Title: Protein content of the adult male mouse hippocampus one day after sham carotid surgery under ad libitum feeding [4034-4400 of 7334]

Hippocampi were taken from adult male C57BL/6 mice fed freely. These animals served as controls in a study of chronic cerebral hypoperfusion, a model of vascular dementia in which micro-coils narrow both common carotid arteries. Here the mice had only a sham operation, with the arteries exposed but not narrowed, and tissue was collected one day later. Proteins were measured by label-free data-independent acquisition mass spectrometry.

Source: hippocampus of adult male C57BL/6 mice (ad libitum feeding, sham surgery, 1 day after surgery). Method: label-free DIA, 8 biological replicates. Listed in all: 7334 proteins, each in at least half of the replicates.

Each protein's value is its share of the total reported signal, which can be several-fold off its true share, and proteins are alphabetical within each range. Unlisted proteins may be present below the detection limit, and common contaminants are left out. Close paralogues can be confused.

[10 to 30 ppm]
- Aagab – Alpha- and gamma-adaptin-binding protein p34 [Q8R2R3]
- Abca2 – ATP-binding cassette sub-family A member 2 [P41234]
- Abhd11 – sn-1-specific diacylglycerol lipase ABHD11 [Q8K4F5]
- Acad11 – Acyl-CoA dehydrogenase family member 11 [Q80XL6]
- Acap3 – Arf-GAP with coiled-coil, ANK repeat and PH domain-containing protein [Q6NXL5]
- Acox3 – Peroxisomal acyl-coenzyme A oxidase 3 [Q9EPL9]
- Adcy3 – Adenylate cyclase type 3 [Q8VHH7]
- Afg2b – ATPase family gene 2 protein homolog B [A0A7N9VSG0]
- Ahi1 – Jouberin [Q8K3E5]
- Akt2 – RAC-beta serine/threonine-protein kinase [Q60823]
- Amt – Aminomethyltransferase, mitochondrial [Q8CFA2]
- Anapc4 – Anaphase-promoting complex subunit 4 [Q91W96]
- Anks1a – Ankyrin repeat and SAM domain-containing protein 1A [P59672]
- Anxa4 – Annexin A4 [P97429]
- Aqp1 – Aquaporin-1 [Q02013]
- Arhgap12 – Rho GTPase-activating protein 12 [Q8C0D4]
- Arhgap33 – Rho GTPase-activating protein 33 [Q80YF9]
- Arl5a – ADP-ribosylation factor-like protein 5A [Q80ZU0]
- Arpin – Arpin [Q9D0A3]
- Arxes1/Arxes2 – Adipocyte-related X-chromosome expressed sequence 1 [C0HK79]
- Atrn – Attractin [Q9WU60]
- Bace1 – Beta-secretase 1 [P56818]
- Bag2 – BAG family molecular chaperone regulator 2 [Q91YN9]
- Bag3 – BAG family molecular chaperone regulator 3 [Q9JLV1]
- Bag4 – BAG family molecular chaperone regulator 4 [Q8CI61]
- Becn1 – Beclin-1 [O88597]
- Brcc3 – Lys-63-specific deubiquitinase BRCC36 [P46737]
- Bud31 – Protein BUD31 homolog [Q6PGH1]
- C3 – Complement C3 [P01027]
- C9orf72 – Guanine nucleotide exchange factor C9orf72 homolog [Q6DFW0]
- Cald1 – Caldesmon 1 [E9QA15]
- Carmil1 – F-actin-uncapping protein LRRC16A [Q6EDY6]
- Cbx1 – Chromobox protein homolog 1 [P83917]
- Cd2ap – CD2-associated protein [Q9JLQ0]
- Cdc16 – Cell division cycle protein 16 homolog [Q8R349]
- Cdc42ep1 – Cdc42 effector protein 1 [Q91W92]
- Cdh20 – Cadherin-20 [Q9Z0M3]
- Cdh4 – Cadherin-4 [P39038]
- Cdh8 – Cadherin-8 [P97291]
- Celsr2 – Cadherin EGF LAG seven-pass G-type receptor 2 [Q9R0M0]
- Cers2 – Ceramide synthase 2 [Q924Z4]
- Cert1 – Ceramide transfer protein [Q9EQG9]
- Ces1c – Carboxylesterase 1C [P23953]
- Chat – Choline O-acetyltransferase [Q03059]
- Cisd3 – CDGSH iron-sulfur domain-containing protein 3, mitochondrial [B1AR13]
- Cldn12 – Claudin-12 [Q9ET43]
- Cldnd1 – Claudin domain-containing protein 1 [Q9CQX5]
- Clip3 – CAP-Gly domain-containing linker protein 3 [B9EHT4]
- Clpb – Mitochondrial disaggregase [Q60649]
- Clstn2 – Calsyntenin-2 [Q9ER65]
- Cnot2 – CCR4-NOT transcription complex subunit 2 [Q8C5L3]
- Cnot7 – CCR4-NOT transcription complex subunit 7 [Q60809]
- Cnpy3 – Protein canopy homolog 3 [Q9DAU1]
- Cnpy4 – Protein canopy homolog 4 [Q8BQ47]
- Cntn3 – Contactin-3 [Q07409]
- Cntnap5a – Contactin-associated protein like 5-1 [Q0V8T9]
- Coa7 – Cytochrome c oxidase assembly factor 7 [Q921H9]
- Cog7 – Conserved oligomeric Golgi complex subunit 7 [Q3UM29]
- Col6a3 – Collagen, type VI, alpha 3 [E9PWQ3]
- Cox20 – Cytochrome c oxidase assembly protein COX20, mitochondrial [Q9D7J4]
- Cox7a2l – Cytochrome c oxidase subunit 7A2-like, mitochondrial [Q61387]
- Cracd – Capping protein-inhibiting regulator of actin dynamics [Q5PR69]
- Creg1 – Protein CREG1 [O88668]
- Crp – C-reactive protein [P14847]
- Csmd1 – CUB and sushi domain-containing protein 1 [Q923L3]
- Csmd2 – CUB and Sushi multiple domains 2 [V9GX34]
- Cstf3 – Cleavage stimulation factor subunit 3 [Q99LI7]
- Ctsl – Procathepsin L [P06797]
- Ctu2 – Cytoplasmic tRNA 2-thiolation protein 2 [Q3U308]
- Cul4a – Cullin-4A [Q3TCH7]
- Cxadr – Coxsackievirus and adenovirus receptor homolog [P97792]
- Dcaf8 – DDB1- and CUL4-associated factor 8 [Q8N7N5]
- Ddx23 – RNA helicase [D3Z0M9]
- Decr2 – Peroxisomal 2,4-dienoyl-CoA reductase [(3E)-enoyl-CoA-producing] [Q9WV68]
- Dennd1a – DENN domain-containing protein 1A [Q8K382]
- Dhrs7 – Dehydrogenase/reductase SDR family member 7 [Q9CXR1]
- Dhx36 – ATP-dependent DNA/RNA helicase DHX36 [Q8VHK9]
- Dnajb5 – DnaJ homolog subfamily B member 5 [O89114]
- Dpp7 – Dipeptidyl peptidase 2 [Q9ET22]
- Dus3l – tRNA-dihydrouridine(47) synthase [NAD(P)(+)]-like [Q91XI1]
- Eef1e1 – Eukaryotic translation elongation factor 1 epsilon-1 [Q9D1M4]
- Eif1ax – Eukaryotic translation initiation factor 1A, X-chromosomal [Q8BMJ3]
- Eif2b2 – Translation initiation factor eIF2B subunit beta [Q99LD9]
- Eif5a2 – Eukaryotic translation initiation factor 5A-2 [Q8BGY2]
- Elac1 – Zinc phosphodiesterase ELAC protein 1 [Q8VEB6]
- Elp2 – Elongator complex protein 2 [Q91WG4]
- Elp6 – Elongator complex protein 6 [Q8BK75]
- Emc10 – ER membrane protein complex subunit 10 [Q3TAS6]
- Eml6 – Echinoderm microtubule-associated protein-like 6 [Q5SQM0]
- Enpp5 – Ectonucleotide pyrophosphatase/phosphodiesterase family member 5 [Q9EQG7]
- Erlec1 – Endoplasmic reticulum lectin 1 [Q8VEH8]
- Etnppl – Ethanolamine-phosphate phospho-lyase [Q8BWU8]
- Extl2 – Exostosin-like 2 [Q9ES89]
- Faim – Fas apoptotic inhibitory molecule 1 [Q9WUD8]
- Fam163b – Protein FAM163B [Q8BUM6]
- Fam171a1 – Family with sequence similarity 171, member A1 [A2ATK9]
- Fam210b – Protein FAM210B, mitochondrial [Q9D8B6]
- Fbxl20 – F-box/LRR-repeat protein 20 [Q9CZV8]
- Fbxo6 – F-box only protein 6 [Q9QZN4]
- Fermt3 – Fermitin family homolog 3 [Q8K1B8]
- Fgfr1 – Fibroblast growth factor receptor 1 [P16092]
- Fkbp15 – FK506-binding protein 15 [Q6P9Q6]
- Frmd4a – FERM domain-containing protein 4A [Q8BIE6]
- Fyttd1 – UAP56-interacting factor [Q91Z49]
- Gabra4 – Gamma-aminobutyric acid receptor subunit alpha-4 [Q9D6F4]
- Gal3st3 – Galactose-3-O-sulfotransferase 3 [P61315]
- Galc – Galactocerebrosidase [P54818]
- Gar1 – H/ACA ribonucleoprotein complex subunit 1 [Q9CY66]
- Gca – Grancalcin [Q8VC88]
- Gid8 – Glucose-induced degradation protein 8 homolog [Q9D7M1]
- Gigyf2 – GRB10-interacting GYF protein 2 [Q6Y7W8]
- Glmn – Glomulin [Q8BZM1]
- Gns – N-acetylglucosamine-6-sulfatase [Q8BFR4]
- Golga7 – Golgin subfamily A member 7 [Q91W53]
- Gprasp2 – G-protein coupled receptor-associated sorting protein 2 [Q8BUY8]
- Gramd2b – GRAM domain-containing protein 2B [Q6PEM6]
- Hapln3 – Hyaluronan and proteoglycan link protein 3 [Q80WM5]
- Hccs – Holocytochrome c-type synthase [P53702]
- Heatr5b – HEAT repeat-containing protein 5B [Q8C547]
- Hecw2 – E3 ubiquitin-protein ligase HECW2 [Q6I6G8]
- Hhatl – Protein-cysteine N-palmitoyltransferase HHAT-like protein [Q9D1G3]
- Hlcs – Biotin--protein ligase [Q920N2]
- Hm13 – Signal peptide peptidase [Q9D8V0]
- Hmgcs2 – Hydroxymethylglutaryl-CoA synthase, mitochondrial [P54869]
- Hs1bp3 – HCLS1-binding protein 3 [Q3TC93]
- Hspa14 – Heat shock 70 kDa protein 14 [Q99M31]
- Ica1 – Islet cell autoantigen 1 [P97411]
- Igf1r – Insulin-like growth factor 1 receptor [Q60751]
- Ighm – Immunoglobulin heavy constant mu [P01872]
- Ikbkg – NF-kappa-B essential modulator [O88522]
- Insr – Insulin receptor [P15208]
- Ints11 – Integrator complex subunit 11 [Q9CWS4]
- Itgam – Integrin alpha-M [P05555]
- Itgb5 – Integrin beta-5 [O70309]
- Itih3 – Inter-alpha-trypsin inhibitor heavy chain H3 [Q61704]
- Jak1 – Tyrosine-protein kinase JAK1 [P52332]
- Jph1 – Junctophilin-1 [Q9ET80]
- Kank4 – KN motif and ankyrin repeat domain-containing protein 4 [Q6P9J5]
- Kbtbd2 – Kelch repeat and BTB domain-containing protein 2 [G3X9X1]
- Kcnab1 – Voltage-gated potassium channel subunit beta-1 [P63143]
- Kcnc1 – Voltage-gated potassium channel KCNC1 [P15388]
- Kcnt1 – Potassium channel subfamily T member 1 [Q6ZPR4]
- Kdsr – 3-ketodihydrosphingosine reductase [Q6GV12]
- Klhl42 – Kelch-like protein 42 [Q8BFQ9]
- Ksr2 – Kinase suppressor of Ras 2 [Q3UVC0]
- Lamtor5 – Ragulator complex protein LAMTOR5 [Q9D1L9]
- Lingo2 – Leucine-rich repeat and immunoglobulin-like domain-containing nogo receptor-interacting protein 2 [Q3URE9]
- Lmtk2 – Serine/threonine-protein kinase LMTK2 [Q3TYD6]
- Lrrc8b – Volume-regulated anion channel subunit LRRC8B [Q5DU41]
- Lrrc8c – Volume-regulated anion channel subunit LRRC8C [Q8R502]
- Luc7l – Putative RNA-binding protein Luc7-like 1 [Q9CYI4]
- Lzts1 – Leucine zipper putative tumor suppressor 1 [P60853]
- Lzts3 – Leucine zipper putative tumor suppressor 3 [A2AHG0]
- Man2a2 – Alpha-mannosidase 2x [Q8BRK9]
- Map3k4 – Mitogen-activated protein kinase kinase kinase 4 [O08648]
- Mapk8ip2 – C-Jun-amino-terminal kinase-interacting protein 2 [Q9ERE9]
- Mark1 – Serine/threonine-protein kinase MARK1 [Q8VHJ5]
- Mavs – Mitochondrial antiviral-signaling protein [Q8VCF0]
- Mcam – Cell surface glycoprotein MUC18 [Q8R2Y2]
- Mcf2l – Guanine nucleotide exchange factor DBS [Q64096]
- Mcrip1 – Mapk-regulated corepressor-interacting protein 1 [Q3UGS4]
- Mctp1 – Multiple C2 and transmembrane domain-containing protein 1 [E9PV86]
- Metap1 – Methionine aminopeptidase 1 [Q8BP48]
- Mgrn1 – E3 ubiquitin-protein ligase MGRN1 [Q9D074]
- Mia2 – Melanoma inhibitory activity protein 2 [Q91ZV0]
- Mmaa – Methylmalonic aciduria type A homolog, mitochondrial [Q8C7H1]
- Mospd1 – Motile sperm domain-containing protein 1 [Q8VEL0]
- Mpdz – Multiple PDZ domain protein [Q8VBX6]
- Mrpl1 – Large ribosomal subunit protein uL1m [Q99N96]
- Mrpl10 – Large ribosomal subunit protein uL10m [Q3TBW2]
- Mrpl14 – Large ribosomal subunit protein uL14m [Q9D1I6]
- Mrpl20 – Large ribosomal subunit protein bL20m [Q9CQL4]
- Mrpl28 – Large ribosomal subunit protein bL28m [Q9D1B9]
- Mrpl47 – Large ribosomal subunit protein uL29m [Q8K2Y7]
- Mrpl49 – Large ribosomal subunit protein mL49 [Q9CQ40]
- Mrpl53 – Large ribosomal subunit protein mL53 [Q9D1H8]
- Mrpl58 – Large ribosomal subunit protein mL62 [Q8R035]
- Mrps18a – Large ribosomal subunit protein mL66 [Q99N85]
- Mrps30 – Large ribosomal subunit protein mL65 [Q9D0G0]
- Mrps7 – Small ribosomal subunit protein uS7m [Q80X85]
- Mrs2 – Magnesium transporter MRS2 homolog, mitochondrial [Q5NCE8]
- Msi1 – RNA-binding protein Musashi homolog 1 [Q61474]
- Mterf2 – Transcription termination factor 2, mitochondrial [Q8BKY8]
- Mtif2 – Translation initiation factor IF-2, mitochondrial [Q91YJ5]
- Mtpap – Poly(A) RNA polymerase, mitochondrial [Q9D0D3]
- Mug1 – Murinoglobulin-1 [P28665]
- Mylk – Myosin light chain kinase, smooth muscle [Q6PDN3]
- Naa10 – N-alpha-acetyltransferase 10 [Q9QY36]
- Naga – Alpha-N-acetylgalactosaminidase [Q9QWR8]
- Nanp – N-acylneuraminate-9-phosphatase [Q9CPT3]
- Nars2 – Asparaginyl-tRNA synthetase [Q8BGV0]
- Nbas – Neuroblastoma amplified sequence [E9Q411]
- Ncbp1 – Nuclear cap-binding protein subunit 1 [Q3UYV9]
- Ndufaf5 – Arginine-hydroxylase NDUFAF5, mitochondrial [A2APY7]
- Nenf – Neudesin [Q9CQ45]
- Nfib – Nuclear factor 1 B-type [P97863]
- Ngfr – Tumor necrosis factor receptor superfamily member 16 [Q9Z0W1]
- Niban2 – Protein Niban 2 [Q8R1F1]
- Noct – Nocturnin [O35710]
- Nos1ap – Carboxyl-terminal PDZ ligand of neuronal nitric oxide synthase protein [Q9D3A8]
- Nubpl – Iron-sulfur cluster transfer protein NUBPL [Q9CWD8]
- Nucb2 – Nucleobindin-2 [P81117]
- Nudt4 – Diphosphoinositol polyphosphate phosphohydrolase 2 [Q8R2U6]
- Nup107 – Nuclear pore complex protein Nup107 [Q8BH74]
- Odr4 – Protein odr-4 homolog [Q4PJX1]
- Osbp2 – Oxysterol-binding protein 2 [Q5QNQ6]
- Osbpl7 – Oxysterol-binding protein [A2A716]
- P2rx7 – P2X purinoceptor 7 [Q9Z1M0]
- Pak5 – Serine/threonine-protein kinase PAK 5 [Q8C015]
- Paqr4 – Progestin and adipoQ receptor family member 4 [Q9JJE4]
- Parva – Alpha-parvin [Q9EPC1]
- Pcbd2 – Pterin-4-alpha-carbinolamine dehydratase 2 [Q9CZL5]
- Pcdh17 – Protocadherin 17 [E9PXF0]
- Pcdh19 – Protocadherin-19 [Q80TF3]
- Pds5b – Sister chromatid cohesion protein PDS5 homolog B [Q4VA53]
- Pelp1 – Proline-, glutamic acid- and leucine-rich protein 1 [Q9DBD5]
- Pex6 – Peroxisomal ATPase PEX6 [Q99LC9]
- Phkg1 – Phosphorylase b kinase gamma catalytic chain, skeletal muscle/heart isoform [P07934]
- Pik3ca – Phosphatidylinositol 4,5-bisphosphate 3-kinase catalytic subunit alpha isoform [P42337]
- Pir – Pirin [Q9D711]
- Pkn1 – Serine/threonine-protein kinase N1 [P70268]
- Pla2g15 – Lysosomal phospholipase A and acyltransferase [Q8VEB4]
- Pla2g7 – Platelet-activating factor acetylhydrolase [Q60963]
- Plekhg5 – Pleckstrin homology domain-containing family G member 5 [Q66T02]
- Plppr3 – Phospholipid phosphatase-related protein type 3 [Q7TPB0]
- Pnck – Calcium/calmodulin-dependent protein kinase type 1B [Q9QYK9]
- Pnn – Pinin [O35691]
- Podxl2 – Podocalyxin-like protein 2 [Q8CAE9]
- Poglut1 – Protein O-glucosyltransferase 1 [Q8BYB9]
- Pogz – Pogo transposable element with ZNF domain [Q8BZH4]
- Ppfia1 – Ppfia1 protein [B2RXQ2]
- Ppih – Peptidyl-prolyl cis-trans isomerase H [Q9D868]
- Ppp1r10 – Serine/threonine-protein phosphatase 1 regulatory subunit 10 [Q80W00]
- Ppp1r3f – Protein phosphatase 1 regulatory subunit 3F [Q9JIG4]
- Ppp3cc – Serine/threonine-protein phosphatase 2B catalytic subunit gamma isoform [P48455]
- Ppp6r1 – Serine/threonine-protein phosphatase 6 regulatory subunit 1 [Q7TSI3]
- Prcp – Lysosomal Pro-X carboxypeptidase [Q7TMR0]
- Prkag1 – 5'-AMP-activated protein kinase subunit gamma-1 [O54950]
- Prkci – Protein kinase C iota type [Q62074]
- Prkcz – Protein kinase C zeta type [Q02956]
- Prrc2b – Protein PRRC2B [Q7TPM1]
- Psmg2 – Proteasome assembly chaperone 2 [Q9EST4]
- Pycard – Apoptosis-associated speck-like protein containing a CARD [Q9EPB4]
- Q6PIU9 – Uncharacterized protein FLJ45252 homolog
- Q8WUR0 – Protein C19orf12 homolog
- Q9D9H8 – Mitochondrial protein C2orf69 homolog
- Rab22a – Ras-related protein Rab-22A [P35285]
- Rab26 – Ras-related protein Rab-26 [Q504M8]
- Rab2b – Ras-related protein Rab-2B [P59279]
- Rabac1 – Prenylated Rab acceptor protein 1 [Q9Z0S9]
- Rabgap1l – Rab GTPase-activating protein 1-like [A6H6A9]
- Ramac – RNA guanine-N7 methyltransferase activating subunit [Q9CQY2]
- Ranbp6 – Ran-binding protein 6 [Q8BIV3]
- Rapgef6 – Rap guanine nucleotide exchange factor (GEF) 6 [Q5NCJ1]
- Rasa2 – Ras GTPase-activating protein 2 [P58069]
- Rb1cc1 – RB1-inducible coiled-coil protein 1 [Q9ESK9]
- Rell2 – RELT-like protein 2 [Q8BRJ3]
- Reln – Reelin [Q60841]
- Rexo2 – Oligoribonuclease, mitochondrial [Q9D8S4]
- Rictor – Rapamycin-insensitive companion of mTOR [Q6QI06]
- Ripor1 – Rho family-interacting cell polarization regulator 1 [Q68FE6]
- Rmnd5a – E3 ubiquitin-protein ligase RMND5A [Q80YQ8]
- Rnf31 – E3 ubiquitin-protein ligase RNF31 [Q924T7]
- Rnf34 – E3 ubiquitin-protein ligase RNF34 [Q99KR6]
- Rnf7 – RING-box protein 2 [Q9WTZ1]
- Robo1 – Roundabout homolog 1 [O89026]
- Rpl22l1 – Ribosomal protein eL22-like 1 [Q9D7S7]
- Rpl34 – Large ribosomal subunit protein eL34 [Q9D1R9]
- Rps6ka1 – Ribosomal protein S6 kinase alpha-1 [P18653]
- Rps6ka3 – Ribosomal protein S6 kinase alpha-3 [P18654]
- Rundc3b – RUN domain-containing protein 3B [Q6PDC0]
- Rusf1 – RUS family member 1 [Q91W34]
- Sardh – Sarcosine dehydrogenase, mitochondrial [Q99LB7]
- Scg3 – Secretogranin-3 [P47867]
- Scg5 – Neuroendocrine protein 7B2 [P12961]
- Scn8a – Sodium channel protein type 8 subunit alpha [Q9WTU3]
- Sdk2 – Protein sidekick-2 [Q6V4S5]
- Sec24a – Protein transport protein Sec24A [Q3U2P1]
- Sema4a – Semaphorin-4A [Q62178]
- Sephs1 – Selenide, water dikinase 1 [Q8BH69]
- Serpinf2 – Alpha-2-antiplasmin [Q61247]
- Sf3b4 – Splicing factor 3B subunit 4 [Q8QZY9]
- Sf3b6 – Splicing factor 3B subunit 6 [P59708]
- Shisa9 – Protein shisa-9 [Q9CZN4]
- Slc17a8 – Vesicular glutamate transporter 3 [Q8BFU8]
- Slc25a14 – Brain mitochondrial carrier protein 1 [Q9Z2B2]
- Slc25a19 – Mitochondrial thiamine pyrophosphate carrier [Q9DAM5]
- Slc30a7 – Zinc transporter 7 [Q9JKN1]
- Slc39a11 – Zinc transporter ZIP11 [Q8BWY7]
- Slc4a1ap – Solute carrier family 4 (anion exchanger), member 1, adaptor protein [E9PX68]
- Sltm – SAFB-like transcription modulator [Q8CH25]
- Smarcd1 – SWI/SNF-related matrix-associated actin-dependent regulator of chromatin subfamily D member 1 [Q61466]
- Smpd2 – Sphingomyelin phosphodiesterase 2 [O70572]
- Snapin – SNARE-associated protein Snapin [Q9Z266]
- Snf8 – Vacuolar-sorting protein SNF8 [Q9CZ28]
- Snx25 – Sorting nexin-25 [Q3ZT31]
- Snx32 – Sorting nexin-32 [Q80ZJ7]
- Son – Protein SON [Q9QX47]
- Sos1 – Son of sevenless homolog 1 [Q62245]
- Spast – Spastin [Q9QYY8]
- Spcs1 – Signal peptidase complex subunit 1 [Q9D958]
- Sphkap – A-kinase anchor protein SPHKAP [Q6NSW3]
- Srp68 – Signal recognition particle subunit SRP68 [Q8BMA6]
- Srprb – Signal recognition particle receptor subunit beta [P47758]
- Stam2 – Signal transducing adapter molecule 2 [O88811]
- Stard10 – START domain-containing protein 10 [Q9JMD3]
- Strada – STE20-related kinase adapter protein alpha [Q3UUJ4]
- Supt5h – Transcription elongation factor SPT5 [O55201]
- Surf1 – Surfeit locus protein 1 [P09925]
- Syt11 – Synaptotagmin-11 [Q9R0N3]
- Tab1 – TGF-beta-activated kinase 1 and MAP3K7-binding protein 1 [Q8CF89]
- Tango2 – Transport and Golgi organization 2 homolog [P54797]
- Tbc1d7 – TBC1 domain family member 7 [Q9D0K0]
- Tdrp – Testis development-related protein [Q8C5P7]
- Tha1 – L-threonine aldolase [Q6XPS7]
- Thoc3 – THO complex subunit 3 [Q8VE80]
- Timm10b – Mitochondrial import inner membrane translocase subunit Tim10 B [Q9WV96]
- Timmdc1 – Complex I assembly factor TIMMDC1, mitochondrial [Q8BUY5]
- Tk2 – Thymidine kinase 2, mitochondrial [Q9R088]
- Tmem132a – Transmembrane protein 132A [Q922P8]
- Tmem198 – Transmembrane protein 198 [Q8BG75]
- Tmem201 – Transmembrane protein 201 [A2A8U2]
- Tns2 – Tensin-2 [Q8CGB6]
- Tpd52l1 – Tumor protein D53 [O54818]
- Tph2 – Tryptophan 5-hydroxylase 2 [Q8CGV2]
- Tprkb – EKC/KEOPS complex subunit Tprkb [Q8QZZ7]
- Trafd1 – TRAF-type zinc finger domain-containing protein 1 [Q3UDK1]
- Tsc22d4 – TSC22 domain family protein 4 [Q9EQN3]
- Tspan7 – Tetraspanin-7 [Q62283]
- Ttbk1 – Tau-tubulin kinase 1 [Q6PCN3]
- Ttc27 – Tetratricopeptide repeat protein 27 [Q8CD92]
- Ttc38 – Tetratricopeptide repeat protein 38 [A3KMP2]
- Ttc9c – Tetratricopeptide repeat protein 9C [Q810A3]
- Ttl – Tubulin--tyrosine ligase [P38585]
- Tub – Tubby protein [P50586]
- Tulp3 – Tubby-related protein 3 [O88413]
- Txndc15 – Thioredoxin domain-containing protein 15 [Q6P6J9]
- Ubash3b – Ubiquitin-associated and SH3 domain-containing protein B [Q8BGG7]
- Ube2f – NEDD8-conjugating enzyme UBE2F [Q9CY34]
- Ube2j1 – Ubiquitin-conjugating enzyme E2 J1 [Q9JJZ4]
- Ube4b – Ubiquitin conjugation factor E4 B [Q9ES00]
- Ubr3 – E3 ubiquitin-protein ligase UBR3 [Q5U430]
- Ufsp2 – Ufm1-specific protease 2 [Q99K23]
- Uhrf1bp1 – UHRF1 (ICBP90) binding protein 1 [B2KF50]
- Ulk3 – Serine/threonine-protein kinase ULK3 [Q3U3Q1]
- Umps – Uridine 5'-monophosphate synthase [P13439]
- Upf3b – UPF3 regulator of nonsense transcripts homolog B (yeast) [Q3ULL6]
- Uprt – Uracil phosphoribosyltransferase homolog [B1AVZ0]
- Vps37b – Vacuolar protein sorting-associated protein 37B [Q8R0J7]
- Vps37c – Vacuolar protein sorting-associated protein 37C [Q8R105]
- Vwa1 – von Willebrand factor A domain-containing protein 1 [Q8R2Z5]
- Washc1 – WASH complex subunit 1 [Q8VDD8]
- Washc2 – WASH complex subunit 2 [Q6PGL7]
- Wdr12 – Ribosome biogenesis protein WDR12 [Q9JJA4]
- Wdr18 – WD repeat-containing protein 18 [Q4VBE8]
- Wdr6 – tRNA (34-2'-O)-methyltransferase regulator WDR6 [Q99ME2]
- Wdr81 – WD repeat-containing protein 81 [Q5ND34]
- Wwox – WW domain-containing oxidoreductase [Q91WL8]
- Zbtb8os – Protein archease [Q505B7]
- Zc3h15 – Zinc finger CCCH domain-containing protein 15 [Q3TIV5]
- Zfand2b – AN1-type zinc finger protein 2B [Q91X58]
- Zfyve21 – Zinc finger FYVE domain-containing protein 21 [Q8VCM3]
- Znf365 – Protein ZNF365 [Q8BG89]
- Znf512 – Zinc finger protein 512 [Q69Z99]
- Znf638 – Zinc finger protein 638 [Q61464]
- Zswim8 – Zinc finger SWIM domain-containing protein 8 [Q3UHH1]
- Zwint – Outer kinetochore KNL1 complex subunit ZWINT [Q9CQU5]